Title: Schizosaccharomyces pombe SPAC20G4.01 – ABC transporter domain-containing protein C20G4.01

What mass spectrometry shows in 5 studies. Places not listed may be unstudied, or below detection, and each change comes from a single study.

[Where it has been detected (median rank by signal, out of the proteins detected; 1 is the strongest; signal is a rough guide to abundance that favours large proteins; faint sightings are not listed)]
- cultured cells; #1100 of 2400 (3 studies, 990 to 1300)

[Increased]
- phosphate starvation for 12 h vs phosphate-replete medium, in culture medium of Schizosaccharomyces pombe cells grown in defined synthetic medium for 12 h: 2.5× (n=3)

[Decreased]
- phosphate-free medium for 24 h vs before starvation, in Schizosaccharomyces pombe whole-cell lysates: 1.5×